# Trypanosoma cruzi Tc00.1047053509769.60 – Succinate dehydogenase/fumarate reductase N-terminal domain-containing protein

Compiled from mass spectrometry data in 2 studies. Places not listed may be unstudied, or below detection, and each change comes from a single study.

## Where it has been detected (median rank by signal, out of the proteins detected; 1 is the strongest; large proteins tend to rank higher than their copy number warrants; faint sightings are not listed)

epimastigotes	rank 610 of 7500 (1 study)
amastigotes	rank 870 of 4700 (1 study)
trypomastigotes	rank 840 of 3400 (1 study)
cultured cells	rank 680 of 1900 (1 study)
cultured cells	rank 1200 of 1900 (1 study)